# ATP1B4 Protein ATP1B4 in Sus scrofa

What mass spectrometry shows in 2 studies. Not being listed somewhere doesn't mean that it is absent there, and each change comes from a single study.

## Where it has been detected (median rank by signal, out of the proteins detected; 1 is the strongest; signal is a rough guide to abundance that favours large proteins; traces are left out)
right atrium: no. 3500 of 5200 (1 study)
left ventricle: no. 3400 of 5000 (1 study)

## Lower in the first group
6 months vs 0 months old, large-body Lijiang pigs — longissimus dorsi muscle of large-body Lijiang pigs — 3.5× (n=3)
6 months vs 0 months old, small-body Lijiang pigs — longissimus dorsi muscle of small-body Lijiang pigs — 3.8× (n=3)